== Homo sapiens PIP5K1C (Phosphatidylinositol 4-phosphate 5-kinase type-1 gamma) ==

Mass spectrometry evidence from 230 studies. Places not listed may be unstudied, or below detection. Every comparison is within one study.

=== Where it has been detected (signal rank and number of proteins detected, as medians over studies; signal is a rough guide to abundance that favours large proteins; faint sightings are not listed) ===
- NT2-D1 cells  no. 190 of 4800 (1 study)
- CA1 region of hippocampus  no. 270 of 5300 (1 study)
- premotor cortex  no. 480 of 3700 (1 study)
- temporal cortex  no. 700 of 4800 (2 studies, 660 to 740)
- prefrontal cortex  no. 730 of 5000 (2 studies, 700 to 760)
- cerebral cortex  no. 820 of 5500 (5 studies, 790 to 2500)
- soleus muscle  no. 950 of 5800 (1 study)
- white matter  no. 870 of 3600 (3 studies, 760 to 1600)
- perirhinal cortex  no. 1100 of 4900 (1 study)
- middle temporal gyrus  no. 890 of 3200 (1 study)
- entorhinal cortex  no. 1200 of 4800 (1 study)
- sensorimotor cortex  no. 960 of 3200 (1 study)
- hippocampus  no. 1200 of 4200 (3 studies, 1100 to 1300)
- medulloblastoma tumor  no. 1900 of 8300 (1 study)
- anus  no. 1100 of 2600 (1 study)
- amygdala  no. 910 of 1700 (1 study)
- foreskin fibroblasts  no. 2100 of 9000 (1 study)
- frontal cortex  no. 1400 of 3700 (5 studies, 700 to 2700)
- brain  no. 1600 of 4700 (5 studies, 1300 to 1800)
- parietal cortex  no. 1400 of 3700 (1 study)
- temporal lobe  no. 1500 of 3800 (1 study)
- motor cortex  no. 1400 of 3000 (1 study)
- cerebellum  no. 1500 of 3700 (5 studies, 1100 to 2700)
- glioblastoma tumor  no. 1400 of 3100 (1 study)
- substantia nigra  no. 1800 of 5000 (2 studies, 1000 to 2600)
- dorsolateral prefrontal cortex  no. 1400 of 2800 (1 study)
- iPSC-derived cortical neurons  no. 1800 of 4600 (1 study)
- dentate gyrus  no. 1900 of 4900 (1 study)
- olfactory bulb  no. 1500 of 3000 (2 studies, 1200 to 1800)
- occipital cortex  no. 1700 of 3800 (1 study)
- fibroblasts (Homo sapiens with Murine respirovirus)  no. 2500 of 7300 (1 study)
- carotid atherosclerotic plaque  no. 2000 of 4400 (1 study)
- synovial membrane  no. 2500 of 7000 (1 study)
- iPSC-derived neurons  no. 2500 of 6900 (5 studies, 1900 to 4200)
- fibroblasts  no. 2600 of 7300 (3 studies, 2200 to 4200)
- Purkinje cells  no. 1800 of 3400 (1 study)
- induced neurons  no. 2700 of 7600 (3 studies, 2500 to 3000)
- HMy2.C1R cells  no. 2800 of 7700 (1 study)
- iPSC-derived macrophages  no. 2200 of 4500 (4 studies, 1900 to 3800)
- adrenal gland  no. 2600 of 6300 (1 study)
- AML cells  no. 2500 of 5700 (1 study)
- platelets  no. 2000 of 3500 (4 studies, 1600 to 2400)
- pleura  no. 2500 of 5500 (1 study)
- iPSC-derived dopaminergic neurons  no. 3200 of 8800 (1 study)
- cortical organoids  no. 2400 of 4900 (4 studies, 1700 to 2900)
- Hs 578T cells  no. 2500 of 5500 (1 study)
- blood platelets  no. 2100 of 3700 (2 studies, 2000 to 2100)
- mesangial cells  no. 2900 of 6800 (1 study)
- brainstem  no. 2200 of 4000 (1 study)
- midbrain organoids  no. 2800 of 6300 (1 study)
- embryonic stem cells  no. 3500 of 9300 (2 studies, 2900 to 4100)
- microglia  no. 3100 of 7200 (1 study)
- hippocampal graft (Homo sapiens with Mus musculus)  no. 3200 of 7600 (1 study)
- iPSC-derived microglia  no. 3000 of 6700 (2 studies, 2900 to 3100)
- cultured adipocytes  no. 2900 of 6000 (1 study)
- synovial fibroblasts  no. 2900 of 6000 (1 study)
- cerebral organoids  no. 3100 of 6800 (4 studies, 2600 to 4000)
- monocyte-derived macrophages  no. 2800 of 5700 (4 studies, 2600 to 3000)
- pancreatic islets  no. 3200 of 6900 (1 study)
- peripheral blood mononuclear cells  no. 3100 of 6500 (2 studies, 2500 to 3600)
- iPSC-derived neural cells  no. 3500 of 8300 (1 study)
- medulloblastoma  no. 3400 of 7700 (2 studies, 1900 to 5000)
- dermal fibroblasts  no. 3000 of 5800 (4 studies, 1900 to 3700)
- iPSC-derived astrocytes  no. 3300 of 6800 (4 studies, 1700 to 4200)
- iPSC-derived midbrain dopaminergic neurons  no. 3300 of 6800 (2 studies, 2900 to 3700)
- lentoid bodies  no. 3700 of 8700 (1 study)
- blood outgrowth endothelial cells  no. 3700 of 8300 (1 study)
- bone marrow mesenchymal stromal cells  no. 3100 of 5800 (1 study)
- skin fibroblasts  no. 2700 of 4400 (5 studies, 2400 to 3000)
- articular chondrocytes  no. 3500 of 7200 (1 study)
- THP-1 macrophages (Homo sapiens with Vaccinia virus)  no. 3500 of 7200 (1 study)
- glioblastoma  no. 3800 of 8300 (2 studies, 3400 to 4200)
- iPSC-derived astrocytes (Homo sapiens with JC polyomavirus)  no. 3600 of 7600 (1 study)
- telencephalic organoids  no. 3200 of 5900 (1 study)
- cardiac organoids  no. 2600 of 3700 (1 study)
- fibroblasts (Homo sapiens with Human betaherpesvirus 5)  no. 3500 of 6900 (1 study)
- HFFF-TERT fibroblasts (Homo sapiens with human cytomegalovirus)  no. 3600 of 7300 (1 study)
- THP-1 macrophages  no. 3600 of 7100 (1 study)
- cardiac fibroblasts  no. 2700 of 3900 (1 study)
- HFF-1 cells  no. 3700 of 7200 (2 studies, 3100 to 4300)
- K562 cells  no. 3900 of 7900 (2 studies)
- neurons  no. 3300 of 5800 (1 study)
- thoracic aorta  no. 3600 of 6800 (1 study)
- neural progenitor cells  no. 3300 of 5700 (1 study)
- pancreatic tumor  no. 4000 of 8200 (2 studies, 3200 to 4800)
- bone marrow mesenchymal stem cells  no. 3300 of 5500 (2 studies, 2000 to 4500)
- MV4-11 cells  no. 3800 of 7400 (3 studies, 3300 to 5600)
- double-positive cells  no. 3400 of 5800 (1 study)
- sperm  no. 3700 of 6800 (2 studies, 2700 to 4700)
- umbilical vein endothelial cells  no. 3600 of 6200 (2 studies, 3300 to 3800)
- brain organoids (Homo sapiens with Oropouche virus)  no. 3300 of 5200 (1 study)
- LGG275 astrocytoma cells  no. 3300 of 5300 (1 study)
- cardiac endothelial cells  no. 4200 of 8400 (1 study)
- HT-1080 cells  no. 3300 of 5000 (1 study)
- kidney tubular epithelial cells  no. 4400 of 9200 (1 study)
- kidney endothelial cells  no. 4300 of 8500 (1 study)
- OPM-2 cells  no. 4200 of 8100 (1 study)
- lung endothelial cells  no. 4300 of 8500 (1 study)
- right atrium  no. 3300 of 5200 (1 study)
- iPSC-derived neuronal cells  no. 4100 of 7600 (1 study)
- liver endothelial cells  no. 4300 of 8400 (1 study)
- BT-549 cells  no. 4000 of 7200 (2 studies, 3600 to 4300)
- HFFF2 cells  no. 3800 of 6700 (1 study)
- ovarian tumor  no. 4500 of 8900 (1 study)
- NCI-H660 cells  no. 4700 of 9500 (1 study)
- renal proximal tubular epithelial cells  no. 3900 of 6400 (1 study)
- exocrine pancreas  no. 4000 of 6700 (1 study)
- KCNR cells  no. 4600 of 8700 (1 study)
- cholangiocytes  no. 4200 of 7500 (1 study)
- THP-1 cells  no. 4100 of 7100 (1 study)
- renal proximal tubular epithelial cells (Homo sapiens with BK polyomavirus)  no. 3900 of 6400 (1 study)
- MM.1S cells  no. 4500 of 8300 (1 study)
- endothelial colony forming cells  no. 4500 of 8300 (1 study)
- MAST109 cells  no. 4700 of 8700 (1 study)
- HUVEC  no. 4700 of 8900 (2 studies, 4500 to 5000)
- breast tumor  no. 4100 of 6700 (1 study)
- ARPE-19 cells  no. 4600 of 8300 (1 study)
- Mast97 cells  no. 4800 of 8700 (1 study)
- brain endothelial cells  no. 4700 of 8500 (1 study)
- hepatic stellate cells  no. 4100 of 6400 (1 study)
- SH-SY5Y cells  no. 4800 of 8600 (4 studies, 2300 to 4900)
- KBM-7 cells  no. 4500 of 7500 (1 study)
- SUM159PT cells  no. 4500 of 7200 (1 study)
- liver sinusoidal endothelial cells  no. 4400 of 6800 (1 study)
- tumor  no. 4200 of 6200 (1 study)
- myocardium  no. 4200 of 6000 (1 study)
- Ewing sarcoma cells  no. 4600 of 7300 (1 study)
- iPSC-derived midbrain progenitor cells  no. 4400 of 6700 (1 study)
- osteoblasts  no. 4600 of 7100 (1 study)
- MDA-MB-231 cells  no. 4900 of 8200 (4 studies, 3000 to 5600)
- aortic endothelial cells  no. 5100 of 8600 (1 study)
- HFFF-TERT fibroblasts (Homo sapiens with Human betaherpesvirus 5)  no. 4300 of 6200 (1 study)
- T47D cells  no. 4600 of 6900 (1 study)
- iPSC-derived cardiomyocytes  no. 5800 of 11000 (1 study)
- HEK293T cells  no. 5200 of 8900 (2 studies, 3800 to 6600)
- kidney tubulointerstitium  no. 4600 of 6800 (1 study)
- HEK293 cells  no. 5500 of 9500 (2 studies, 4300 to 6700)
- pancreatic neuroendocrine neoplasm  no. 4700 of 7000 (1 study)
- valve interstitial cells  no. 5000 of 7600 (1 study)
- colorectal tumor  no. 5800 of 10000 (1 study)
- NCI-H929 cells  no. 5300 of 8500 (1 study)
- MIA PaCa-2 cells  no. 4800 of 7000 (1 study)
- induced pluripotent stem cells  no. 5200 of 8000 (5 studies, 3900 to 6500)
- LP-1 cells  no. 5300 of 8100 (1 study)
- SK-MEL-28 cells  no. 6200 of 11000 (1 study)
- PC-3 cells  no. 5700 of 9000 (1 study)
- SK-N-BE(2) cells  no. 5200 of 7600 (1 study)
- JJN-3 cells  no. 5900 of 8400 (1 study)
- D283 Med cells  no. 6400 of 9600 (1 study)
- embryoid bodies  no. 6400 of 9500 (1 study)
- Merkel cell carcinoma xenograft tumor (Homo sapiens with Mus musculus)  no. 7200 of 11000 (1 study)
- Huh7 cells  no. 7400 of 11000 (1 study)
- 1321N1 cells  no. 7500 of 11000 (1 study)

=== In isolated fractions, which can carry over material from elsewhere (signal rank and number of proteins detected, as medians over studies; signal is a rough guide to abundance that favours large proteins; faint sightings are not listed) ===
- angular gyrus, sarkosyl-insoluble fraction  no. 450 of 7500 (1 study)
- cerebral cortex, insoluble fraction  no. 210 of 1200 (1 study)
- brain, sarkosyl-insoluble fraction  no. 340 of 2500 (1 study)
- cerebral cortex, synaptoneurosomes  no. 540 of 5400 (1 study)
- frontal cortex, sarkosyl-insoluble fraction  no. 380 of 2100 (1 study)
- angular gyrus, Sarkosyl-soluble fraction  no. 650 of 4000 (1 study)
- iPSC-derived motor neurons, synaptosomes  no. 900 of 3300 (1 study)
- brain white matter, myelin  no. 1300 of 4600 (1 study)
- cerebral cortex, microvessels  no. 1600 of 6100 (1 study)

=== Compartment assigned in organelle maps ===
- plasma membrane  HEK293 cells, THP-1 cells, iNeurons
- cytoplasm  MRC-5 cells, fibroblasts

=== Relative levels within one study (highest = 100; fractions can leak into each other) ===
- HCC1187 cells 100, HCC1954 cells 78, BT-549 cells 78, HCC1569 cells 74, down to MCF7 cells 53
- HCC1419 cells 100, MDA-MB-157 cells 87, HCC38 cells 68, CAL-51 cells 64, down to MCF7 cells 51
- TALL-104 cells 100, CCRF-SB cells 76, COG-LL-394h cells 64, COG-LL-355h cells 61, down to NALL-1 cells 30

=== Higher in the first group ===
- TGS1 knockdown vs control shRNA [human acute myeloid leukaemia cells]: 1.9x (n=3)
- term vs second trimester gestation [extracellular vesicles isolated from human amniotic fluid]: 3.4x (n=6)
- SARS-CoV-2 infection (24 h) vs mock [human Calu-3 cells]: 1.4x (n=3)
- cortical organoids (IDMA medium) vs undifferentiated iPSCs [10-week cortical organoids differentiated from human induced pluripotent stem cells vs human induced pluripotent stem cells (UCLiOO017-A-1 line)]: 6.2x (n=3)
- cortical organoids (BrainPhys medium) vs undifferentiated iPSCs [10-week cortical organoids differentiated from human induced pluripotent stem cells vs human induced pluripotent stem cells (UCLiOO017-A-1 line)]: 6.8x (n=3)
- STM METTL3 inhibitor vs DMSO [cultured human cells]: 1.4x (n=4)
- 14 days of differentiation (PBS) vs undifferentiated [human neural stem cells differentiated in culture for 14 days vs human neural stem cells in culture]: 2x (n=3)
- 90 days of differentiation vs undifferentiated stem cells [human neocortex-derived neuroepithelial stem cell cultures]: 1.9x (n=3)
- chronic heat stress 39 °C for 4 days vs 37 °C, Hsp90α knockout [human HEK293T cells]: 1.6x (n=3)
- chronic heat stress 39 °C for 4 days vs 37 °C, Hsp90β knockout [human HEK293T cells]: 1.7x (n=3)
- Ngn2-induced neurons (18 days) vs hiPSCs [human hiPSC-derived Ngn2-induced neurons vs human hiPSCs]: 9.8x (n=2)
- day 2 vs day 0 of neuronal differentiation [H9 human embryonic stem cells differentiating into induced neurons by NGN2 induction]: 1.6x (n=2)
- day 4 vs day 0 of neuronal differentiation [H9 human embryonic stem cells differentiating into induced neurons by NGN2 induction]: 1.9x (n=2)
- day 6 vs day 0 of neuronal differentiation [H9 human embryonic stem cells differentiating into induced neurons by NGN2 induction]: 2.4x (n=2)
- day 8 vs day 0 of neuronal differentiation [H9 human embryonic stem cells differentiating into induced neurons by NGN2 induction]: 3.3x (n=2); this study has 2 more such comparisons
- day 7 of neuronal induction vs undifferentiated iPSCs [human iPSC-derived cells carrying doxycycline-inducible NGN2, cultured feeder-free]: 7.9x (n=3)
- day 14 of neuronal induction vs undifferentiated iPSCs [human iPSC-derived cells carrying doxycycline-inducible NGN2, cultured feeder-free]: 9.7x (n=3)
- day 60 vs day 5 of maturation, cTnC D65A mutant [human iPSC-derived cardiomyocytes]: quantified only in D65A day 60 flat (n=3)
- day 7 of neuronal differentiation vs undifferentiated iPSCs [human KOLF2.1J iPSCs differentiated into neurons in culture]: 1.8x (n=5)
- day 10 of neuronal differentiation vs undifferentiated iPSCs [human KOLF2.1J iPSCs differentiated into neurons in culture]: 2.1x (n=5)
- day 14 of neuronal differentiation vs undifferentiated iPSCs [human KOLF2.1J iPSCs differentiated into neurons in culture]: 2.4x (n=5)
- day 21 of neuronal differentiation vs undifferentiated iPSCs [human KOLF2.1J iPSCs differentiated into neurons in culture]: 2.6x (n=5)
- day 28 of neuronal differentiation vs undifferentiated iPSCs [human KOLF2.1J iPSCs differentiated into neurons in culture]: 3.1x (n=5)
- day 5 vs day 0 of doxycycline-induced NGN3 differentiation [human NGN3-inducible iPSC-derived neurons (NGN3m line) differentiated in culture]: quantified only in Day 5 (n=3)
- day 13 of differentiation vs day 0 iPSCs [human Ff-I01 iPSCs differentiated into hepatocyte-like cells in 2D culture]: 3.2x (n=3)
- CDS2 knockout vs control sgRNA [human K562 leukemia cells]: quantified only in K562 sgCDS2 (n=4)
- MALAT1 knockdown vs negative control [human LM3 hepatocellular carcinoma cells]: quantified only in MALAT1 knockdown (n=3)
- long-term estrogen-deprived (LTED) vs parental, both serum-starved and unstimulated [human MCF7 breast cancer cells]: 2.2x (n=3)
- long-term estrogen-deprived (LTED) cells in their own estrogen-free medium vs parental cells in normal medium [human MCF7 breast cancer cells]: 1.8x (n=3)
- tamoxifen-resistant (TAMR) cells with 4-hydroxytamoxifen vs parental cells in normal medium [human MCF7 breast cancer cells]: 1.5x (n=3)
- palbociclib (7 days) vs DMSO, in serum-containing medium [human MDA-MB-231 breast cancer cells]: 1.4x (n=2)
- palbociclib (7 days) vs DMSO, serum-free medium for the last 24 h [human MDA-MB-231 breast cancer cells]: 1.5x (n=3)
- crenolanib plus HPI-1 combination vs DMSO control [human MOLM-14 acute myeloid leukemia cells]: 1.5x (n=3)
- day 8 vs day 0 of neuronal induction, 2D culture [human ReNcell neural stem cells differentiated into neurons]: 2.4x (n=2)
- day 18 vs day 0 of neuronal induction, 2D culture [human ReNcell neural stem cells differentiated into neurons]: 2.8x (n=2)
- day 18 vs day 0 of neuronal induction, 3D culture [human ReNcell neural stem cells differentiated into neurons]: 2.2x (n=2)
- CTCF degradation by IAA (48 h) vs untreated [human SEM B-cell acute lymphoblastic leukemia cells carrying an auxin-inducible degron on CTCF]: 1.5x (n=3)
- PMA-differentiated M0 macrophages vs undifferentiated THP-1 monocytes [PMA-differentiated human THP-1 macrophages vs human THP-1 cells]: 1.7x (n=3)
- temozolomide for 6 days vs untreated [human U251 glioblastoma cells under continuous temozolomide treatment]: 1.5x (n=5)

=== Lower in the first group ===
- EBV infection (4 days) vs uninfected [primary B cells isolated from human peripheral blood and cultured]: 1.5x (n=3)
- EBV infection (7 days) vs uninfected [primary B cells isolated from human peripheral blood and cultured]: 1.8x (n=3)
- c9+FTLD-TDP vs healthy control [brain tissue from human donors]: 1.8x (n=10)
- rosiglitazone vs solvent control [adipocytes differentiated in culture from stromal vascular fraction cells of human subcutaneous adipose tissue]: 1.8x (n=7)
- HCMV infection (72 h) vs mock, in wild-type cells [human HFF-1 foreskin fibroblasts]: 1.9x (n=4)
- HCMV infection (72 h) vs mock, in ZAP knockout cells [human HFF-1 foreskin fibroblasts]: 1.7x (n=4)
- imatinib-resistant ImR vs parental K562, both drug-free [human K562 chronic myeloid leukemia cells and their imatinib-resistant derivative ImR]: 1.7x (n=4)
- compound T (48 h) vs DMSO [human LNCaP cells]: 1.5x (n=3)
- DOT1L inhibitor plus EZH2 inhibitor vs DMSO [human OCI-Ly8 diffuse large B cell lymphoma cells]: 1.7x (n=4)
- 12 h after enzymatic dissociation vs undissociated monolayer [human induced pluripotent stem cell-derived retinal pigment epithelium monolayers]: 1.4x (n=3)
- semantic dementia vs non-demented controls [laser-microdissected grey matter of temporal cortex from human post-mortem brain]: 1.6x (n=22)
- prostratin vs untreated [human U1 promonocytic cells latently infected with HIV-1]: 1.4x (n=3)
- prostratin vs untreated [human U937 promonocytic cells]: 2.3x (n=3)
- DON plus prostratin vs untreated [human U937 promonocytic cells]: 1.9x (n=3)

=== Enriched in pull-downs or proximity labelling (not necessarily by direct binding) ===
- IL-12alpha co-IP vs empty vector, both UV-irradiated [co-immunoprecipitates from transfected human cells]: 3.7x (n=3)
- IL-23alpha co-IP vs empty vector, both UV-irradiated [co-immunoprecipitates from transfected human cells]: 3.6x (n=3)
- modified AMANZI A RNA pull-down vs sense control RNA pull-down [RNA pull-downs from nuclear extract of human cultured cells]: quantified only in AMANZI A modified (n=3)
- AMANZI G RNA pull-down vs sense control RNA pull-down [RNA pull-downs from nuclear extract of human cultured cells]: quantified only in AMANZI G (n=3)
- Kir2.1 wild-type BioID vs transmembrane control BioID [BirA*-FLAG bait BioID streptavidin pull-downs from human Flp-In T-REx 293 cells]: quantified only in Kir2.1 WT (n=3)
- BirA-TRIM2 wild type vs BirA alone, no proteasome inhibitor [streptavidin pull-downs of biotinylated AviTag-ubiquitin from human HEK293T cells co-expressing HA-BirA fusions]: 2x (n=2)
- STAT1-TurboID vs TurboID-GFP, both with IFN-α2 for 20 min [streptavidin pull-downs of biotinylated proteins from human MRC-5/hTERT lung fibroblasts expressing TurboID fusions]: quantified only in STAT1 20 min (n=3)

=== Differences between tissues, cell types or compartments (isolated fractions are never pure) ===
- density fraction 4 (endo-lysosomal-enriched EVs) vs fraction 1 (plasma membrane-enriched EVs) [extracellular vesicles isolated by density gradient from postmortem brain tissue of individuals with Alzheimer's disease]: 6.2x higher (n=8)
- density fraction 8 vs fraction 1 [extracellular vesicles isolated by density gradient from postmortem brain tissue of individuals with Alzheimer's disease]: 7.6x higher (n=5)
- membrane/organelle fraction vs cytosol, resting cells [Homo sapiens CD4+ T cells]: 2.6x higher (n=3)
- isolated cerebral vessels vs bulk cortical tissue [cortical brain tissue of healthy adult humans]: 2.6x lower (n=4)
- foreskin fibroblasts vs H9 embryonic stem cells [Homo sapiens]: 1.5x higher (n=3)
- foreskin fibroblasts vs HS980 embryonic stem cells [Homo sapiens]: 1.5x higher (n=3)
- neurites vs somata, wild-type ZNF804A [Homo sapiens iPSC-derived cortical neurons]: 2.5x higher (n=5)
- islets vs exocrine tissue, non-pregnant [Homo sapiens]: 1.5x higher (n=6)
- extracellular vesicles vs whole cell lysate [Homo sapiens trophectoderm stem cells]: quantified only in EVs (n=6)
- white matter vs cortex in control brain [laser-microdissected formalin-fixed post-mortem human brain tissue]: 2.8x lower (n=3)

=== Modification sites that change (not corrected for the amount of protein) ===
- K97 ubiquitylation (GlyGly on lysine) (O60331): atrial fibrillation vs sinus rhythm [left atrial appendage tissue of patients undergoing cardiac valve surgery]: 2.1x higher (n=3)
- S476 phosphorylation (O60331): 10% serum (10 min) vs untreated [human cardiac myocytes (HCM) in culture]: 13x lower (n=4)
- S476 phosphorylation (O60331): 10% serum (10 min) vs untreated [human HaCaT cells]: 4.4x lower (n=4)
- S476 phosphorylation (O60331): 10% serum (10 min) vs untreated [human MIA PaCa-2 cells]: 3.7x lower (n=4)
- S476 phosphorylation (O60331): 10% serum (10 min) vs untreated [human ML-1 cells]: 7.7x lower (n=4)
- S476 phosphorylation (O60331): 8 days vs 0 min of differentiation [human pluripotent stem cells differentiating into cerebral organoids]: 1.9x higher (n=4)